**VIT_15s0048g00670 – Small ribosomal subunit protein uS15 N-terminal domain-containing protein, Vitis vinifera [A5B3K9]**

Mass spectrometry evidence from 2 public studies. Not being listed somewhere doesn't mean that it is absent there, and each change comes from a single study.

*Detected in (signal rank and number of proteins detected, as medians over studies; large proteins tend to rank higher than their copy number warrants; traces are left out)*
leaf petiole (Vitis vinifera with Grapevine red blotch virus) [no. 200 of 4000 (1 study)]
leaf petiole [no. 220 of 3900 (1 study)]
berry skin (Vitis vinifera with Vitis berlandieri with Vitis riparia) [no. 440 of 1000 (1 study)]
berry skin [no. 480 of 1000 (1 study)]
young leaf [no. 850 of 2400 (1 study)]
young leaf (Vitis vinifera with Grapevine red blotch virus) [no. 960 of 2400 (1 study)]
leaf (Vitis vinifera with Grapevine red blotch virus) [no. 1800 of 3000 (1 study)]
leaf [no. 2000 of 2900 (1 study)]